# Ccdc174 Coiled-coil domain-containing protein 174 in Rattus norvegicus

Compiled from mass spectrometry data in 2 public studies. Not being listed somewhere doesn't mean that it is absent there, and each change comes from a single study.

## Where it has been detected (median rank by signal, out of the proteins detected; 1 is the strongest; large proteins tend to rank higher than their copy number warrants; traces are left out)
- INS-1E cells; rank 3600 of 10000 (1 study)
- heart primordium; rank 4000 of 7200 (1 study)
- primitive heart tube; rank 4500 of 7100 (1 study)

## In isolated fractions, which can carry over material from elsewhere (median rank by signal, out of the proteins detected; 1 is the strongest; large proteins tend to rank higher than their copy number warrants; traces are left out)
- INS-1E cells, nucleus; rank 2600 of 9300 (1 study)
- INS-1E cells, membranes; rank 2600 of 9300 (1 study)

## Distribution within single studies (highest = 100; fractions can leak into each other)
- fractions of INS-1E cells: nucleus 100, membranes 86, whole 60, cytoplasm 35

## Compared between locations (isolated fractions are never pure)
- Rattus norvegicus INS-1E cells; cytoplasm vs total lysate: 2.1-fold lower (n=3)
- Rattus norvegicus INS-1E cells; nucleus vs total lysate: 1.6-fold higher (n=3)